Title: Serine beta-lactamase-like protein LACTB mitochondrial isoform X1 (Lactb), Mesocricetus auratus

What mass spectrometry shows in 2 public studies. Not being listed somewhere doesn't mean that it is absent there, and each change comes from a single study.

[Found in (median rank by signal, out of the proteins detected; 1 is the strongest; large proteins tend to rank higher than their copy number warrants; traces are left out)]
- inferior colliculus	no. 2500 of 5000 (1 study)
- BHK-21 cells	no. 3800 of 7000 (1 study)

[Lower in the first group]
- hamster BHK-21 fibroblast cells | 4 °C cold exposure vs 37 °C | 1.4-fold (n=4)